# Triticum aestivum PINB – Puroindoline-B

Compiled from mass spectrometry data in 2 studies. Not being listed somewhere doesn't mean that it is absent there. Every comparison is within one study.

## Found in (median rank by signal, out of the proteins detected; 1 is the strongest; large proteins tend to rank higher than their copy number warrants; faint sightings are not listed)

- sourdough (microbial community with Triticum aestivum)  no. 16 of 2500 (1 study)
- yeast bread (Triticum aestivum with Saccharomyces cerevisiae)  no. 18 of 1400 (1 study)
- wheat flour  no. 25 of 1900 (1 study)
- sourdough bread (microbial community with Triticum aestivum)  no. 25 of 1800 (1 study)

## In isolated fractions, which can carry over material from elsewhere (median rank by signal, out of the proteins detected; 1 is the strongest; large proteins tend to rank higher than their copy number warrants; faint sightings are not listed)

- grain, chloroform-methanol extract  no. 30 of 140 (1 study)